# Rattus norvegicus Lst1 Leukocyte specific transcript 1 [Q6MG46]

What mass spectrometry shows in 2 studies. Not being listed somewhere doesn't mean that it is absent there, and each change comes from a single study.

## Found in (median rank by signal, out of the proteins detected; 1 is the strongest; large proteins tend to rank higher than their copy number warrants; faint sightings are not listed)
NR8383 cells: rank 2200 of 6000 (1 study)

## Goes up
3 h after oleic acid vs before treatment, in lung tissue of rats: 2.8x (n=3)
6 h after oleic acid vs before treatment, in lung tissue of rats: 2.4x (n=3)
24 h after oleic acid vs before treatment, in lung tissue of rats: 1.7x (n=3)